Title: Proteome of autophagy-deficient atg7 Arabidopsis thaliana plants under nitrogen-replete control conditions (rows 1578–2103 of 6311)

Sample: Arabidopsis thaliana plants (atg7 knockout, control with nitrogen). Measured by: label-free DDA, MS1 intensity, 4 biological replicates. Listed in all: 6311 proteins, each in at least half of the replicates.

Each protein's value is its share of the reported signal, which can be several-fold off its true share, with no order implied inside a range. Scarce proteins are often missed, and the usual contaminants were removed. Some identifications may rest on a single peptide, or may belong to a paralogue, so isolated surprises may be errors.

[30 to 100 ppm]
4CLL5 (Peroxisomal OPC-8:0-CoA ligase 1); 4CLL9 (4-coumarate--CoA ligase-like 9); AAC2 (ADP,ATP carrier protein 2, mitochondrial); AAE5 (Probable acyl-activating enzyme 5, peroxisomal); AAO1 (Indole-3-acetaldehyde oxidase); AATP2 (ADP,ATP carrier protein 2, chloroplastic); ABCF3 (ABC transporter F family member 3); ABCF5 (ABC transporter F family member 5); ABCI8 (Iron-sulfur cluster assembly SufBD family protein ABCI8, chloroplastic); ABH1 (Nuclear cap-binding protein subunit 1); ACA1 (Calcium-transporting ATPase 1); ACBP4 (Acyl-CoA-binding domain-containing protein 4); ACP1 (Acyl carrier protein 1, chloroplastic); ADT2 (Arogenate dehydratase/prephenate dehydratase 2, chloroplastic); AGO1 (Protein argonaute 1); AHASS2 (Acetolactate synthase small subunit 2, chloroplastic); AK1 (Aspartokinase 1, chloroplastic); AKHSDH2 (Bifunctional aspartokinase/homoserine dehydrogenase 2, chloroplastic); ALDH2B7 (Aldehyde dehydrogenase family 2 member B7, mitochondrial); ALDH3H1 (Aldehyde dehydrogenase family 3 member H1).
AMI1 (Amidase 1); AP1M2 (AP-1 complex subunit mu-2); ASA1 (Anthranilate synthase alpha subunit 1, chloroplastic); At1g01080 (RNA-binding (RRM/RBD/RNP motifs) family protein); At1g04850 (UBA domain-containing protein); At1g07080 (At1g07080/F10K1_15); At1g09150 ((thale cress) hypothetical protein); At1g09740 ((thale cress) hypothetical protein); At1g10490 (RNA cytidine acetyltransferase 1); At1g11360 (UspA domain-containing protein); At1g12800 (S1 domain-containing RBP); At1g14210 (Uncharacterized protein); At1g14340 ((thale cress) hypothetical protein); At1g16700 (NADH dehydrogenase [ubiquinone] iron-sulfur protein 8-B, mitochondrial); AT1G17100.1 (cytosolic heme (tetrapyrrole) binding protein 1, haem-binding protein 1); AT1G20220.1; At1g21680 (DPP6 N-terminal domain-like protein); At1g22410 (Phospho-2-dehydro-3-deoxyheptonate aldolase); At1g22440 (Alcohol dehydrogenase-like 2); At1g23100 (Protein groES).
At1g24360 (3-oxoacyl-[acyl-carrier-protein] reductase, chloroplastic); At1g26850 (Probable methyltransferase PMT2); At1g27030 (2-oxoadipate dioxygenase/decarboxylase); At1g27090 ((thale cress) hypothetical protein); At1g28680 (COUMARIN SYNTHASE); At1g29670 (GDSL esterase/lipase At1g29670); At1g29850 (Programmed Cell Death protein 5); At1g31730 (AP-4 complex subunit epsilon); At1g33040 (Nascent polypeptide-associated complex subunit alpha-like protein 5); AT1G36390.2 (Chloroplast GrpE 2); At1g42960 (Carboxyltransferase Interactor1); At1g43560 (Thioredoxin Y2, chloroplastic); At1g44835 (YbaK/aminoacyl-tRNA synthetase-associated domain-containing protein); AT1G48860.1 (5-enolpyruvylshikimate-3-phosphate synthase); At1g50920 (Nucleolar GTP-binding protein 1); At1g51060 (Probable histone H2A.1); At1g51160 (Trafficking protein particle complex subunit); At1g52315 (Regulator of Vps4 activity in the MVB pathway protein); At1g52730 (Serine-threonine kinase receptor-associated protein); At1g54220 (Dihydrolipoyllysine-residue acetyltransferase component 3 of pyruvate dehydrogenase complex, mitochondrial).
At1g55090 (Glutamine-dependent NAD(+) synthetase); At1g55890 (Small ribosomal subunit protein mS78 (rPPR3a)); At1g60070 (AP-1 complex subunit gamma-2); At1g64710 (Alcohol dehydrogenase-like 4); At1g65270 (ER membrane protein complex subunit 10); At1g65820 (Glutathione S-transferase 3, mitochondrial); AT1G66410.1 (calmodulin 4, CALMODULIN 4); At1g66680 (AR401); At1g67680 (Signal recognition particle subunit SRP72); At1g69510 (cAMP-regulated phosphoprotein 19-related protein); At1g76810 (Translation initiation factor IF-2 like protein); At1g77550 (At1g77550); At1g77710 (Ubiquitin-fold modifier 1); At1g79990 (Coatomer subunit beta'-1); At1g80270 (Pentatricopeptide repeat-containing protein At1g80270, mitochondrial); At2g02050 (NADH dehydrogenase [ubiquinone] 1 beta subcomplex subunit 7); At2g03510 (Expressed protein); At2g20050/At2g20040 (Protein phosphatase 2C and cyclic nucleotide-binding/kinase domain-containing protein); At2g20690 (Riboflavin synthase); At2g21160 (Translocon-associated protein subunit alpha).
At2g21270 (ubiquitin fusion degradation 1); At2g21385 (unknown protein.); At2g22400 (Uncharacterized protein At2g22400); At2g25280 (Protein MEMO1); At2g25910 (3'-5' exonuclease domain-containing protein / K homology domain-containing protein / KH domain-containing protein); At2g25970 (K Homology domain-containing protein); At2g26780 (ARM repeat superfamily protein); At2g30620 (Histone H1.2); At2g33255 (Haloacid dehalogenase-like hydrolase domain-containing protein At2g33255); At2g33590 (CCR(Cinnamoyl coA:NADP oxidoreductase)-like 1); At2g34560 (conserved in ciliated species and in the land plants 1); At2g35810 (Ureidoglycolate hydrolase); At2g35920 (DExH-box ATP-dependent RNA helicase DExH1); At2g38770 (MOS4-ASSOCIATED COMPLEX 7, EMBRYO DEFECTIVE 2765); At2g42690 (Phospholipase A1-IIdelta); At2g43610 (Endochitinase At2g43610); At2g43945 (Cysteine sulfinate desulfinase/cysteine desulfurase and related enzymes); At2g46140 (Desiccation-related protein At2g46140); At2g47380 (Probable cytochrome c oxidase subunit 5C-1); At2g47970 (NPL4-like protein 2).
At3g02770 (Putative 4-hydroxy-4-methyl-2-oxoglutarate aldolase 1); At3g02880 (Probable inactive receptor kinase At3g02880); At3g03980 (NADPH-dependent aldehyde reductase-like protein, chloroplastic); AT3G04260.1 (plastid transcriptionally active 3, PIGMENT DEFECTIVE 324); At3g04480 (Diphthine--ammonia ligase); At3g05625 (At3g05625); At3g06530 (Uncharacterized protein At3g06530); At3g07230 (Wound-induced basic protein); At3g07470 (DUF538 family protein); AT3G07480.1 (mitochondrial complex I ferredoxin); AT3G07720.1; AT3G07750.1 (ribosomal RNA processing 42); At3g11930 (UspA domain-containing protein); AT3G12670.1 (CTP synthase 2, embryo defective 2742); At3g13160 (Small ribosomal subunit protein mS79 (rPPR3b)); AT3G14900.1 (EMBRYO DEFECTIVE 3120); At3g15980 (Coatomer subunit beta'-3); At3g20940 (cytochrome P450, family 705, subfamily A, polypeptide 30); AT3G23570.2; At3g47000 (Glycosyl hydrolase family protein).
AT3G50590.1; At3g52390 (At3g52390); AT3G55200.1 (spliceosome-associated protein 130 a, Arabidopsis thaliana spliceosome-associated protein 130 a); At3g55240 (Uncharacterized protein At3g55240); At3g56130 (biotin/lipoyl attachment domain containing 1, BCCP-Like Protein 3); At3g59980 ((thale cress) hypothetical protein); AT3G61820.1; At3g62310 (Probable pre-mRNA-splicing factor ATP-dependent RNA helicase DEAH2); At4g01870 (TolB protein-like protein); At4g02860 (D-amino acid racemase2); At4g09040 (Uncharacterized protein AT4g09040); At4g09520 (Uncharacterized protein AT4g09520); AT4G10750.1; AT4G16450.1; AT4G17100.1; AT4G17720.1 (INVOLVED IN rRNA PROCESSING 3, BPA1-Like 1); At4g18810 (NAD(P)-binding Rossmann-fold superfamily protein); At4g21105 (Cytochrome-c oxidase/ electron carrier); At4g21110 (AT4g21110/F7J7_50); At4g22380 (H/ACA ribonucleoprotein complex subunit 2).
At4g27585 (stomatin-like protein 1); At4g27640 (importin-beta 4); At4g29480 ((thale cress) hypothetical protein); At4g29490 (Xaa-Pro dipeptidase); At4g29680 (Alkaline-phosphatase-like family protein); At4g29690 (At4g29690); At4g30010 (AT4g30010/F6G3_40); At4g30310 (FGGY carbohydrate kinase domain-containing protein); At4g31340 (Uncharacterized protein At4g31340); At4g33360 (farnesol dehydrogenase); At4g33760 (Aspartate--tRNA ligase, chloroplastic/mitochondrial); At4g34730 (Probable ribosome-binding factor A, chloroplastic); At4g35850 (Pentatricopeptide repeat-containing protein At4g35850, mitochondrial); At4g36680 (Small ribosomal subunit protein mL103 (rPPR7)); At4g37300 (maternal effect embryo arrest 59); At4g39150 (AT4g39150/T22F8_50); At5g01650 (MIF/D-DT-like 2); AT5G08060.1; AT5G08570.3; At5g10830 ((thale cress) hypothetical protein).
At5g13200 (GEM-like protein 5); AT5G14030.1; At5g15320 (ATP synthase E chain); At5g16210 (AT5g16210/T21H19_130); AT5G16280.1; At5g17000 (2-alkenal reductase [NAD(P)(+)]); At5g19370 (Rhodanese-like/PpiC domain-containing protein 12, chloroplastic); At5g20400 ((thale cress) hypothetical protein); At5g20950 (Beta-D-glucan exohydrolase-like protein); At5g21060 (Homoserine dehydrogenase); At5g21105 (L-ascorbate oxidase); At5g22120 (Uncharacterized protein At5g22120); At5g24690 (Uncharacterized protein At5g24690); At5g26280 (AT5g26280/T19G15_130); At5g27410 (Branched-chain-amino-acid aminotransferase-like protein 2); AT5G35430.1; At5g45170 (Haloacid dehalogenase-like hydrolase (HAD) superfamily protein); At5g47030 (ATP synthase subunit delta', mitochondrial); At5g47890 (NADH dehydrogenase [ubiquinone] 1 alpha subcomplex subunit 2); At5g48960 (HAD-superfamily hydrolase, subfamily IG, 5'-nucleotidase).
At5g51830 (Probable fructokinase-7); At5g52580 (TBC1 domain family member 15); At5g53140 (Probable protein phosphatase 2C 76); At5g54750 (Trafficking protein particle complex subunit); At5g56260 (Putative 4-hydroxy-4-methyl-2-oxoglutarate aldolase 3); At5g57950 (PDZ domain-containing protein); At5g61510 (Probable quinone oxidoreductase); At5g61970 (Signal recognition particle subunit SRP68); At5g64250 (Uncharacterized protein); AT5G65760.1; ATHX (Thioredoxin X, chloroplastic); atpE (ATP synthase epsilon chain, chloroplastic); atpF (ATP synthase subunit b, chloroplastic); ATTI4 (Defensin-like protein 196); B''ALPHA (Serine/threonine protein phosphatase 2A regulatory subunit B''alpha); BAG7 (BAG family molecular chaperone regulator 7); BAM1 (Beta-amylase 1, chloroplastic); BCA5 (Beta carbonic anhydrase 5, chloroplastic); BCE2 (Lipoamide acyltransferase component of branched-chain alpha-keto acid dehydrogenase complex, mitochondrial); BETAA-AD (Beta-adaptin-like protein A).
BGLU42 (Beta-glucosidase 42); BOU (Mitochondrial carnitine/acylcarnitine carrier-like protein); BPA1 (Binding partner of ACD11 1); BRO1 (Vacuolar-sorting protein BRO1); BRR2C (DExH-box ATP-dependent RNA helicase DExH14); BSD2 (Protein BUNDLE SHEATH DEFECTIVE 2, chloroplastic); BSL2 (Serine/threonine-protein phosphatase BSL2); BXL6 (Probable beta-D-xylosidase 6); BXL7 (Probable beta-D-xylosidase 7); CAO (Signal recognition particle 43 kDa protein, chloroplastic); CAS1 (Cycloartenol synthase); CAT1 (Catalase-1); CATHB3 (Cathepsin B-like protease 3); CCS (Copper chaperone for superoxide dismutase, chloroplastic/cytosolic); CDKA-1 (Cyclin-dependent kinase A-1); CHI1 (Chalcone--flavanone isomerase 1); CHLI2 (Magnesium-chelatase subunit ChlI-2, chloroplastic); CHLM (Magnesium protoporphyrin IX methyltransferase, chloroplastic); CHR17 (ISWI chromatin-remodeling complex ATPase CHR17); CKA1 (Casein kinase II subunit alpha-1).
CLO (110 kDa U5 small nuclear ribonucleoprotein component CLO); CLPP2 (ATP-dependent Clp protease proteolytic subunit 2, mitochondrial); CLPP6 (ATP-dependent Clp protease proteolytic subunit 6, chloroplastic); CML14 (Probable calcium-binding protein CML14); COX2 (Cytochrome c oxidase subunit 2); COX5B-1 (Cytochrome c oxidase subunit 5b-1, mitochondrial); COX6A (Cytochrome c oxidase subunit 6a, mitochondrial); COX6B-1 (Cytochrome c oxidase subunit 6b-1); CP31B (RNA-binding protein CP31B, chloroplastic); CPA (N-carbamoylputrescine amidase); CRD1 (Magnesium-protoporphyrin IX monomethyl ester [oxidative] cyclase, chloroplastic); CRT3 (Calreticulin-3); CRY2 (Cryptochrome-2); CSD1 (Superoxide dismutase [Cu-Zn] 1); CSE (Caffeoylshikimate esterase); CSI1 (Protein CELLULOSE SYNTHASE INTERACTIVE 1); CSN1 (COP9 signalosome complex subunit 1); CSN2 (COP9 signalosome complex subunit 2); CSN5A (COP9 signalosome complex subunit 5a); CSN7 (COP9 signalosome complex subunit 7).
CSY2 (Citrate synthase 2, peroxisomal); CuAOzeta (Amine oxidase [copper-containing] zeta, peroxisomal); CUL1 (Cullin-1); CURT1A (Protein CURVATURE THYLAKOID 1A, chloroplastic); CYCLASE2 (Cyclase-like protein 2); CYP74A (Allene oxide synthase, chloroplastic); CYTB5-C (Cytochrome B5 isoform C); DEGP7 (Protease Do-like 7); DELTA-OAT (Ornithine aminotransferase, mitochondrial); DHDPS2 (4-hydroxy-tetrahydrodipicolinate synthase 2, chloroplastic); DPE1 (4-alpha-glucanotransferase DPE1, chloroplastic/amyloplastic); DRG3 (Developmentally-regulated G-protein 3); DRP3B (Dynamin-related protein 3B); DXS (1-deoxy-D-xylulose-5-phosphate synthase, chloroplastic); ECH2 (Enoyl-CoA hydratase 2, peroxisomal); ECHIA (Probable enoyl-CoA hydratase 1, peroxisomal); ECI2 (Enoyl-CoA delta isomerase 2, peroxisomal); EIF4B2 (Eukaryotic translation initiation factor 4B2); EIF4G (Eukaryotic translation initiation factor 4G); EIF6-2 (Eukaryotic translation initiation factor 6-2).
ELF5A-3 (Eukaryotic translation initiation factor 5A-3); EMB1796 (Pentatricopeptide repeat-containing protein At3g49240, mitochondrial); EMB2768 (Tyrosine--tRNA ligase, chloroplastic/mitochondrial); ENO3 (Cytosolic enolase 3); ERD7 (Protein EARLY-RESPONSIVE TO DEHYDRATION 7, chloroplastic); ERF1-1 (Eukaryotic peptide chain release factor subunit 1-1); EXL4 (Protein EXORDIUM-like 4); EXPA11 (Expansin-A11); FAAH (Fatty acid amide hydrolase); FAHD1 (Oxaloacetate tautomerase FAHD1, mitochondrial); FAP3 (Fatty-acid-binding protein 3, chloroplastic); FBA4 (Fructose-bisphosphate aldolase 4, cytosolic); FBA5 (Fructose-bisphosphate aldolase 5, cytosolic); FHY (Bifunctional riboflavin kinase/FMN phosphatase); FIM5 (Fimbrin-5); FKBP13 (Peptidyl-prolyl cis-trans isomerase FKBP13, chloroplastic); FKBP15-2 (Peptidyl-prolyl cis-trans isomerase FKBP15-2); FKBP16-3 (Peptidyl-prolyl cis-trans isomerase FKBP16-3, chloroplastic); FKFBP (6-phosphofructo-2-kinase/fructose-2,6-bisphosphatase); FLA1 (Fasciclin-like arabinogalactan protein 1).
FLA13 (Fasciclin-like arabinogalactan protein 13); FLA9 (Fasciclin-like arabinogalactan protein 9); FLK (Flowering locus K homology domain); FMOGS-OX3 (Flavin-containing monooxygenase FMO GS-OX3); FPGS1 (Folylpolyglutamate synthase); FREE1 (Protein FREE1); FRO1 (NADH dehydrogenase [ubiquinone] iron-sulfur protein 4, mitochondrial); FSD2 (Superoxide dismutase [Fe] 2, chloroplastic); FTA (Protein farnesyltransferase/geranylgeranyltransferase type-1 subunit alpha); FTRA2 (Ferredoxin-thioredoxin reductase subunit A2, chloroplastic); FTRC (Ferredoxin-thioredoxin reductase catalytic chain, chloroplastic); FTSZ1 (Cell division protein FtsZ homolog 1, chloroplastic); GAMMA-ADR (AP-1 complex subunit gamma-1); GC5 (Golgin candidate 5); GC6 (Golgin candidate 6); GDPDL1 (Glycerophosphodiester phosphodiesterase GDPDL1); GGAT2 (Glutamate--glyoxylate aminotransferase 2); GH3.15 (Indole-3-acetic acid-amido synthetase GH3.15); GL2 (Homeobox-leucine zipper protein GLABRA 2); GLDH (L-galactono-1,4-lactone dehydrogenase, mitochondrial).
GLX2-2 (Hydroxyacylglutathione hydrolase cytoplasmic); GLYR2 (Glyoxylate/succinic semialdehyde reductase 2, chloroplastic); GPAT8 (Probable glycerol-3-phosphate acyltransferase 8); GRF11 (14-3-3-like protein GF14 omicron); GRH1 (GRR1-like protein 1); GRXC4 (Glutaredoxin-C4); GRXS12 (Monothiol glutaredoxin-S12, chloroplastic); GRXS14 (Monothiol glutaredoxin-S14, chloroplastic); GSTU16 (Glutathione S-transferase U16); GSTU17 (Glutathione S-transferase U17); GSTU7 (Glutathione S-transferase U7); GSTU8 (Glutathione S-transferase U8); HAT (Zinc finger BED domain-containing protein DAYSLEEPER); HDT1 (Histone deacetylase HDT1); HGO (Homogentisate 1,2-dioxygenase); HISN2 (Histidine biosynthesis bifunctional protein hisIE, chloroplastic); HMA5 (Probable copper-transporting ATPase HMA5); HSP90-3 (Heat shock protein 90-3); I-2 (Protein phosphatase inhibitor 2); IDH2 (Isocitrate dehydrogenase [NAD] regulatory subunit 2, mitochondrial).
IF3-2 (Translation initiation factor IF3-2, chloroplastic); ILL4 (IAA-amino acid hydrolase ILR1-like 4); IMPL1 (Phosphatase IMPL1, chloroplastic); INVE (Alkaline/neutral invertase E, chloroplastic); IPP1 (Isopentenyl-diphosphate Delta-isomerase I, chloroplastic); ISPF (2-C-methyl-D-erythritol 2,4-cyclodiphosphate synthase, chloroplastic); JAR1 (Jasmonoyl--L-amino acid synthetase JAR1); JMJ30 (Lysine-specific demethylase JMJ30); KCR1 (Very-long-chain 3-oxoacyl-CoA reductase 1); KTI5 (Kunitz trypsin inhibitor 5); LA1 (La protein 1); LACS6 (Long chain acyl-CoA synthetase 6, peroxisomal); LACS9 (Long chain acyl-CoA synthetase 9, chloroplastic); LAP3 (Leucine aminopeptidase 3, chloroplastic); LCMT1 (Leucine carboxyl methyltransferase 1 homolog); LHCB2.2 (Chlorophyll a-b binding protein 2.2, chloroplastic); LIF2 (Heterogeneous nuclear ribonucleoprotein Q); LOG8 (Cytokinin riboside 5'-monophosphate phosphoribohydrolase LOG8); LPA3 (Protein LPA3); LSM2 (Sm-like protein LSM2).
LSM4 (Sm-like protein LSM4); LSMT-L ([Fructose-bisphosphate aldolase]-lysine N-methyltransferase, chloroplastic); LTD (Protein LHCP TRANSLOCATION DEFECT); LYSA1 (Diaminopimelate decarboxylase 1, chloroplastic); MAGO (Protein mago nashi homolog); MAP2B (Methionine aminopeptidase 2B); MCM6 (DNA replication licensing factor MCM6); MDAR4 (Monodehydroascorbate reductase 4, peroxisomal); MES10 (Methylesterase 10); MES3 (Methylesterase 3); MFDX1 (Adrenodoxin-like protein 1, mitochondrial); MIC60 (MICOS complex subunit MIC60, mitochondrial); MKK2 (Mitogen-activated protein kinase kinase 2); MORF9 (Multiple organellar RNA editing factor 9, chloroplastic); MPC4 (Mitochondrial pyruvate carrier 4); MPK3 (Mitogen-activated protein kinase 3); MPK4 (Mitogen-activated protein kinase 4); MSBP1 (Membrane steroid-binding protein 1); MT-CYB (Cytochrome b); MTR4 (DExH-box ATP-dependent RNA helicase DExH9).
NAA10 (N-terminal acetyltransferase A complex catalytic subunit NAA10); NAPRT1 (Nicotinate phosphoribosyltransferase 1); NFS2 (Cysteine desulfurase 1, chloroplastic); NIFS1 (Cysteine desulfurase, mitochondrial); NMT3 (Phosphoethanolamine N-methyltransferase 3); NRP2 (NAP1-related protein 2); NSP5 (Thiohydroximate-O-sulfate sulfur/sulfate-lyase (nitrile-forming) NSP5); NUDT7 (Nudix hydrolase 7); OEP161 (Outer envelope pore protein 16-1, chloroplastic); OEP163 (Outer envelope pore protein 16-3, chloroplastic/mitochondrial); OMR1 (Threonine dehydratase biosynthetic, chloroplastic); ORP3B (Oxysterol-binding protein-related protein 3B); OVA4 (Tryptophan--tRNA ligase, chloroplastic/mitochondrial); OVA5 (Lysine--tRNA ligase, chloroplastic/mitochondrial); OVA7 (Serine--tRNA ligase, chloroplastic/mitochondrial); PA200 (Proteasome activator subunit 4); PAD1 (Proteasome subunit alpha type-7-A); PAE11 (Pectin acetylesterase 11); PAP10 (Purple acid phosphatase 10); PAP2 (Probable plastid-lipid-associated protein 2, chloroplastic).
PAP3 (Probable plastid-lipid-associated protein 3, chloroplastic); PAP6 (Plastid-lipid-associated protein 6, chloroplastic); PBB1 (Proteasome subunit beta type-7-A); PDIL1-6 (Protein disulfide isomerase-like 1-6); PDS5A (Sister chromatid cohesion protein PDS5 homolog A); PER71 (Peroxidase 71); PETE (Plastocyanin minor isoform, chloroplastic); PFD5 (Prefoldin subunit 5); PFD6 (Prefoldin subunit 6); PFP-BETA2 (Pyrophosphate--fructose 6-phosphate 1-phosphotransferase subunit beta 2); PHOT1 (Phototropin-1); PIP2-2 (Aquaporin PIP2-2); PIP2-4 (Probable aquaporin PIP2-4); PIRL9 (Plant intracellular Ras-group-related LRR protein 9); PK (Pyridoxal kinase); PKP3 (Plastidial pyruvate kinase 3, chloroplastic); PME18 (Pectinesterase/pectinesterase inhibitor 18); PME3 (Pectinesterase/pectinesterase inhibitor 3); PMK (Phosphomevalonate kinase, peroxisomal); PMRT15 (Protein arginine N-methyltransferase 1.5).
PP2AB2 (Serine/threonine protein phosphatase 2A 55 kDa regulatory subunit B beta isoform); PPD5 (PsbP domain-containing protein 5, chloroplastic); PPOX1 (Pyridoxine/pyridoxamine 5'-phosphate oxidase 1, chloroplastic); PRA1D (PRA1 family protein D); PRMT10 (Protein arginine N-methyltransferase PRMT10); PRMT11 (Protein arginine N-methyltransferase 1.1); PRMT13 (Probable histone-arginine methyltransferase 1.3); PROC1 (Pyrroline-5-carboxylate reductase); PRP39-1 (Pre-mRNA-processing factor 39-1); PRR2 (Pinoresinol reductase 2); PSAG (Photosystem I reaction center subunit V, chloroplastic); PSAL (Photosystem I reaction center subunit XI, chloroplastic); PSB28 (Photosystem II reaction center PSB28 protein, chloroplastic); psbE (Cytochrome b559 subunit alpha); PSBS (Photosystem II 22 kDa protein, chloroplastic); PSP (Phosphoserine phosphatase, chloroplastic); PSRP5 (Large ribosomal subunit protein cL37); PTAC10 (Protein PLASTID TRANSCRIPTIONALLY ACTIVE 10); PUX10 (Plant UBX domain-containing protein 10); PYD2 (Dihydropyrimidinase).
PYL1 (Abscisic acid receptor PYL1); PYL2 (Abscisic acid receptor PYL2); PYR1 (Abscisic acid receptor PYR1); PYRD (Riboflavin biosynthesis protein PYRD, chloroplastic); QCR9 (Cytochrome b-c1 complex subunit 9, mitochondrial); RABA4B (Ras-related protein RABA4b); RABB1C (Ras-related protein RABB1c); RACK1B (Small ribosomal subunit protein RACK1y); RAD23C (Ubiquitin receptor RAD23c); RANBP1B (Ran-binding protein 1 homolog b); RBP45A (Polyadenylate-binding protein RBP45A); RBSK (Ribokinase); RD21B (Probable cysteine protease RD21B); RFS5 (Probable galactinol--sucrose galactosyltransferase 5); RH8 (DEAD-box ATP-dependent RNA helicase 8); RIBA1 (Bifunctional riboflavin biosynthesis protein RIBA 1, chloroplastic); RIBA3 (Monofunctional riboflavin biosynthesis protein RIBA 3, chloroplastic); RNR1 (Ribonucleoside-diphosphate reductase large subunit); RP1 (Pyruvate, phosphate dikinase regulatory protein 1, chloroplastic); RPL10AC (Large ribosomal subunit protein uL1x).
RPL13 (Large ribosomal subunit protein uL13c); RPL19B (Large ribosomal subunit protein eL19z); rpl22 (Large ribosomal subunit protein uL22c); rpl23-A (Large ribosomal subunit protein uL23cz/uL23cy); RPL31A (Large ribosomal subunit protein eL31z); rpl32 (Large ribosomal subunit protein bL32c); RPL34B (Large ribosomal subunit protein eL34y); RPL34C (Large ribosomal subunit protein eL34x); RPL35AB (Large ribosomal subunit protein eL33z); RPL35AC (Large ribosomal subunit protein eL33y); rpl36 (Large ribosomal subunit protein bL36c); RPL5B (Large ribosomal subunit protein uL18y); RPL9D (Large ribosomal subunit protein uL6x); RPN13 (26S proteasome regulatory subunit RPN13); RPN1B (26S proteasome non-ATPase regulatory subunit 2 homolog B); RPN2B (26S proteasome non-ATPase regulatory subunit 1 homolog B); RPN3B (26S proteasome non-ATPase regulatory subunit 3 homolog B); RPN9B (26S proteasome non-ATPase regulatory subunit 13 homolog B); rpoA (DNA-directed RNA polymerase subunit alpha); rpoC2 (DNA-directed RNA polymerase subunit beta'').
RPP2D (Large ribosomal subunit protein P2w); rps12-A (Small ribosomal subunit protein uS12cz/uS12cy); RPS13B (Small ribosomal subunit protein uS15y); rps14 (Small ribosomal subunit protein uS14c); RPS14C (Small ribosomal subunit protein uS11x); RPS16-1 (Small ribosomal subunit protein bS16cy); RPS21C (Small ribosomal subunit protein eS21y); RPS5A (Small ribosomal subunit protein uS7z); RTNLB3 (Reticulon-like protein B3); RUB1 (Ubiquitin-NEDD8-like protein RUB1); SCPL34 (Serine carboxypeptidase-like 34); SDH5 (Succinate dehydrogenase subunit 5, mitochondrial); SEC23B (Protein transport protein SEC23 B); SEC24C (Protein transport protein SEC24 C); SEC6 (Exocyst complex component SEC6); SHM2 (Serine hydroxymethyltransferase 2, mitochondrial); SKD1 (Protein SUPPRESSOR OF K(+) TRANSPORT GROWTH DEFECT 1); SKL2 (Probable inactive shikimate kinase like 2, chloroplastic); SMXL2 (Protein SMAX1-LIKE 2); SOQ1 (Protein SUPPRESSOR OF QUENCHING 1, chloroplastic).
SOT12 (Cytosolic sulfotransferase 12); SOT8 (Cytosolic sulfotransferase 8); SPMS (Spermine synthase); SPP (Signal peptide peptidase); SRK2B (Serine/threonine-protein kinase SRK2B); SSL12 (Protein STRICTOSIDINE SYNTHASE-LIKE 12); STT3B (Dolichyl-diphosphooligosaccharide--protein glycosyltransferase subunit STT3B); SVR3 (Putative elongation factor TypA-like SVR3, chloroplastic); SYCO (Cysteine--tRNA ligase, chloroplastic/mitochondrial); SYNO (Asparagine--tRNA ligase, chloroplastic/mitochondrial); TIC22 (Protein TIC 22, chloroplastic); TIF3D1 (Eukaryotic translation initiation factor 3 subunit D); TIL (Temperature-induced lipocalin-1); TL29 (Thylakoid lumenal 29 kDa protein, chloroplastic); TMN12 (Transmembrane 9 superfamily member 12); TMN3 (Transmembrane 9 superfamily member 3); TOM40-1 (Mitochondrial import receptor subunit TOM40-1); TRE1 (Trehalase); TUBA6 (Tubulin alpha-6 chain); TUBB9 (Tubulin beta-9 chain).
UBP1C (Oligouridylate-binding protein 1C); UCH3 (Ubiquitin carboxyl-terminal hydrolase 3); UEV1D (Ubiquitin-conjugating enzyme E2 variant 1D); UGT71B7 (UDP-glycosyltransferase 71B7); UGT71C5 (UDP-glycosyltransferase 71C5); UGT73C3 (UDP-glycosyltransferase 73C3); UGT76B1 (UDP-glycosyltransferase 76B1); UGT76C2 (UDP-glycosyltransferase 76C2); UGT85A1 (UDP-glycosyltransferase 85A1); UKL2 (Uridine/cytidine kinase UKL1, chloroplastic); USP (UDP-sugar pyrophosphorylase); UXS4 (UDP-glucuronic acid decarboxylase 4); VAC14 (Protein VAC14 homolog); VAR3 (Zinc finger protein VAR3, chloroplastic); VHA-B2 (V-type proton ATPase subunit B2); VHA-c4 (V-type proton ATPase subunit c4); VIPP1 (Membrane-associated protein VIPP1, chloroplastic); VPS32.2 (Vacuolar protein sorting-associated protein 32 homolog 2); VPS35A (Vacuolar protein sorting-associated protein 35A); VSR4 (Vacuolar-sorting receptor 4).
WHY3 (Single-stranded DNA-binding protein WHY3, chloroplastic); WPP2 (WPP domain-containing protein 2); XDH1 (Xanthine dehydrogenase 1); XTH24 (Xyloglucan endotransglucosylase/hydrolase protein 24); YKT61 (VAMP-like protein YKT61); ZDS1 (Zeta-carotene desaturase, chloroplastic/chromoplastic).